Sars, Serine--tRNA ligase, cytoplasmic in Mus musculus

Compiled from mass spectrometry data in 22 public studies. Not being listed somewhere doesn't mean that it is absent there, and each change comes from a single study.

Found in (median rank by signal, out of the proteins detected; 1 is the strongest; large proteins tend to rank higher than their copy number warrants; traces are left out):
MH22a cells | #260 of 6300 (1 study)
reticulocytes | #200 of 2000 (1 study)
thalamus | #490 of 8800 (1 study)
olfactory bulb | #290 of 2800 (1 study)
anterior presomitic mesoderm | #500 of 7500 (1 study)
somites | #520 of 7500 (1 study)
AML12 cells | #430 of 4100 (1 study)
posterior presomitic mesoderm | #580 of 7400 (1 study)
lens fiber cells | #340 of 2300 (1 study)
ML-1 cells | #790 of 7000 (1 study)
kidney (Mus musculus with Mouse kidney parvovirus) | #560 of 2100 (1 study)
left atrium | #1000 of 5500 (1 study)
KPK cells | #850 of 3700 (1 study)
muscle | #840 of 3500 (1 study)
right atrium | #1100 of 5500 (1 study)
B cells | #1300 of 7500 (1 study)
right ventricle | #1200 of 5100 (1 study)
Hepa 1-6 cells | #1200 of 4500 (1 study)
tendon | #860 of 2300 (1 study)
aorta | #1100 of 1900 (1 study)
KP-1 cells | #1800 of 3600 (1 study)

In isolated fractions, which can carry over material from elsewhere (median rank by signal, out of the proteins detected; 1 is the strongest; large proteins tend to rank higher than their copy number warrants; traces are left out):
pancreas, soluble fraction | #390 of 4000 (1 study)
striatum, synaptosomes | #1100 of 7800 (1 study)

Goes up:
TLR9 ligand added vs none, in Rock1 knockout B cells stimulated with anti-IgM and anti-CD40 — splenic CD23+ B cells from mice, purified and stimulated in vitro — 1.4-fold (n=4)
Slc33a1 knockout with empty vector vs Slc33a1 cDNA add-back — Slc33a1 knockout KPK mouse lung cancer cells — 1.6-fold (n=3)
MYC-driven hepatocellular carcinoma (MYC on) vs normal liver (MYC off) — liver of LAP-tTA/tetO-MYC mice — 4.8-fold (n=9)

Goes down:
wild-type Citrobacter rodentium infection vs uninfected — intestinal epithelial cells isolated from the colon of mice — 1.5-fold (n=2)
tirapazamine-resistant subline (kept in 5 µM tirapazamine) vs parental line — mouse MH22a hepatoma cells — 1.4-fold (n=3)

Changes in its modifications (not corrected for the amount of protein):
S515 phosphorylation (Q8C483): high KCl (56 mM, 5 min) vs low KCl (5.6 mM, 5 min) — cultured hippocampal neurons from mouse embryos (DIV21) — 3.3-fold higher (n=4)
S530 phosphorylation (Q8C483): pilocarpine-induced status epilepticus vs mock treatment, both 4 h after, diazepam given to both — hippocampus of adult male C57BL/6N mice — 1.3-fold lower (n=4)